**Proteins detected in mouse hippocampus (wild-type and Ubqln2 knockout males combined) [1-262 of 4202]**

Hippocampi were taken from adult male mice aged five to six months, both wild-type and littermates lacking Ubqln2, and analysed together by tandem-mass-tag proteomics. UBQLN2 is a ubiquitin receptor that binds the proteasome and is thought to shuttle ubiquitinated proteins to it for degradation. Its mutations cause familial ALS and frontotemporal dementia in humans. Because the gene is on the X chromosome, only males were used.

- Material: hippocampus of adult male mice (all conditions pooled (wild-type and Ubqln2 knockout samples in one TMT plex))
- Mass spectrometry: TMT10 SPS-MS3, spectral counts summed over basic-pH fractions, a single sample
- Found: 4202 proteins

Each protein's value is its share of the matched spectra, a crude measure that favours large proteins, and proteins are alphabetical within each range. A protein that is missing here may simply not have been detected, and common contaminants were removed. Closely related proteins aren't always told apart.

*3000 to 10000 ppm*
- Ank2
- Cltc
- Dpysl2
- Dync1h1
- Gapdh
- Map2
- Plec
- Sptan1
- Sptbn1
- Syn1

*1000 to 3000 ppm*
- Aco2
- Actn4
- Add2
- Aldoa
- Ap2a1
- Ap2a2
- Atp1a2
- Atp2a2
- Atp2b1
- Atp5f1a
- Atp5f1b
- Atp6v0a1
- Atp6v1a
- Atp6v1b2
- Bsn
- Cadps
- Camk2b
- Cand1
- Capzb
- Cfl1
- Ckb
- Cntn1
- Cs
- Dmxl2
- Dst
- Eno1
- Eno2
- Epb41l3
- Fasn
- Gdi1
- Gfap
- Gnao1
- Gprin1
- Hk1
- Hsp90aa1
- Hspa4
- Hspa8
- Hspd1
- Ina
- Lrp1
- Macf1
- Map1a
- Map1b
- Map6
- Mapt
- Mbp
- Mdh2
- Myh10
- Myh9
- Myo5a
- Nbea
- Ncam1
- Nefl
- Nefm
- Nsf
- Oxr1
- Pacsin1
- Pclo
- Pfkm
- Pgk1
- Pkm
- Ppfia3
- Ppia
- Ppp3ca
- Pygb
- Rock2
- Ryr2
- Sh3gl2
- Sptbn2
- Srcin1
- Syn2
- Syne1
- Syngap1
- Tln2
- Tpi1
- Uba1
- Uchl1
- Ywhaq
- Ywhaz

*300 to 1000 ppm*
- Abat
- Acat1
- Acly
- Actr3b
- Add1
- Ahnak
- Alb
- Aldoc
- Amph
- Ank3
- Anxa6
- Ap1b1
- Arhgef2
- Atp1a1
- Atp1b1
- Atp2b2
- Atp6v1g2
- Atp8a1
- Baiap2
- Basp1
- Bcan
- Bin1
- Cacna2d1
- Camkv
- Canx
- Cap2
- Caskin1
- Cct3
- Cct5
- Cdc42bpb
- Cep170
- Cep170b
- Ckmt1
- Clasp2
- Clip1
- Cnp
- Cracdl
- Crmp1
- Crocc
- Crym
- Ctnna2
- Ctnnd2
- Dbn1
- Dctn1
- Dlg2
- Dlg3
- Dnm1l
- Dock4
- Dpysl4
- Eea1
- Eef2
- Ehd3
- Eif3a
- Epb41l1
- Epb41l2
- Eprs1
- Erc2
- Fabp5
- Flna
- Flnb
- Gap43
- Gda
- Gls
- Glud1
- Glul
- Golgb1
- Got2
- Gpd2
- Gpi
- Gria1
- Grin2b
- Gstm1
- Gstp1
- Hectd4
- Hpcal1
- Hspa12a
- Hspa4l
- Hspa5
- Hsph1
- Htt
- Huwe1
- Idh3a
- Immt
- Iqsec2
- Itpr1
- Kalrn
- Kif1a
- Kif5b
- Ldha
- Ldhb
- Map4
- Mapk1
- Matr3
- Mdh1
- Mical3
- Myo18a
- Nav1
- Ncdn
- Nckap1
- Ncl
- Ndrg2
- Ndufs1
- Nefh
- Nfasc
- Nos1
- Npepps
- Nptn
- Nrcam
- Nrxn3
- Numa1
- Ogdh
- Opa1
- Pafah1b1
- Palm
- Pdha1
- Pdia4
- Pfkp
- Pi4ka
- Plcb1
- Plxna4
- Prkcb
- Prkce
- Prkcg
- Psd3
- Ptk2b
- Ptprd
- Ptprz1
- Qdpr
- Rab3a
- Rabep1
- Ranbp2
- Rapgef2
- Rims1
- Rrbp1
- Rtn1
- Rtn3
- Rtn4
- Septin7
- Sfpq
- Shank1
- Shank2
- Sipa1l1
- Skt
- Slc1a2
- Slc25a4
- Slc8a2
- Slk
- Snca
- Sptb
- Stip1
- Sucla2
- Sv2a
- Synj1
- Tenm2
- Tenm4
- Tln1
- Tnks1bp1
- Tnr
- Tpm3-rs7
- Tpr
- Trio
- Ubr4
- Unc13a
- Uqcrc1
- Uqcrc2
- Usp9x
- Vamp2
- Vcl
- Vdac1
- Vdac2
- Vim
- Vps13c
- Wdfy3

The values are each protein's percentage share of total spectra, not absolute amounts, and the list is ranked by spectral counts, which favour very long proteins. This helps explain why spectrins, cytoplasmic dynein heavy chain, plectin and the presynaptic scaffolds bassoon and piccolo rank alongside glycolytic enzymes such as GAPDH and enolase. Neuronal and synaptic proteins dominate the top, including MAP2, synapsins, CaMKII beta and neurofilament medium chain, with the astrocyte marker GFAP also present. The hippocampus samples were repeats from fewer animals (five samples from three biological replicates per genotype), so they are not independent individuals.